Nucleosides, nucleotides, glucose and glutamine in interstitial fluid of mouse orthotopic pancreatic tumors with or without cytidine deaminase

KPC FC1245 pancreatic cancer cells, derived from mice carrying mutant Kras and Trp53, were edited with a doxycycline-inducible CRISPR/Cas9 system to disrupt cytidine deaminase (Cda) or given a non-targeting guide. The cells were implanted into the pancreas of female C57BL/6J mice. Once the tumors grew, the fluid bathing the tumor cells was spun out of the resected tumors and measured with a small targeted panel, by LC-MS and, for glucose, by GC-MS. CDA converts cytidine to uridine, which feeds the uracil nucleotide pool, including UDP.

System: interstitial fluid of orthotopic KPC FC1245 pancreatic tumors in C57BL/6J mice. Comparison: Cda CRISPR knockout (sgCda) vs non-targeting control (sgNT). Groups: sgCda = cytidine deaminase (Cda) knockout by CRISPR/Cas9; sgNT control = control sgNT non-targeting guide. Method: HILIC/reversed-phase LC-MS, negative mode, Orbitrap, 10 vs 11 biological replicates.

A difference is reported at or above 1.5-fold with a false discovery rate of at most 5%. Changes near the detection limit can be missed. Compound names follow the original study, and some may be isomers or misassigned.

Of 6 compounds tested, 1 was higher and none lower in “sgCda” than in “sgNT control”.

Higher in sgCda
- Cytidine [2.1-fold, 9/9 agree]

Cytidine, the substrate of CDA, is higher in fluid from tumors lacking the enzyme, as expected when its deamination to uridine is blocked. The panel covers only a handful of metabolites. Only a few microlitres of fluid came from each tumor, so differences in recovered volume add noise to these raw ion counts.